# BT_0406 – DUF3618 domain-containing protein in Bacteroides thetaiotaomicron

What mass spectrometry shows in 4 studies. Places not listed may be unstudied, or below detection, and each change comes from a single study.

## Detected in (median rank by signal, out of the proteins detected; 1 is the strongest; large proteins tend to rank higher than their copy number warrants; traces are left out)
• cultured cells — #640 of 2000 (2 studies, 580 to 700)
• cultured cells (Bacteroides thetaiotaomicron with Agathobacter rectalis) — #1400 of 2000 (1 study)

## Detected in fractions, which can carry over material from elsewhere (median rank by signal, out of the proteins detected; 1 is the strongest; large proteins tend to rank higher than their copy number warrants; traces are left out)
• cultured cells, membranes — #390 of 3200 (1 study)

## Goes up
• whole cells of Bacteroides thetaiotaomicron VPI-5482; BT1221 (G6PDH) deletion vs wild type: 2.7x (n=6)
• whole cells of Bacteroides thetaiotaomicron VPI-5482; rokA (glucokinase) deletion vs wild type: 2.9x (n=5)
• whole cells of Bacteroides thetaiotaomicron VPI-5482; rokA deletion in ppGpp0 background vs ppGpp0 alone: 1.7x (n=6)

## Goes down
• whole cells of Bacteroides thetaiotaomicron VPI-5482; ppGpp0 in rokA deletion vs rokA deletion alone: 1.8x (n=5)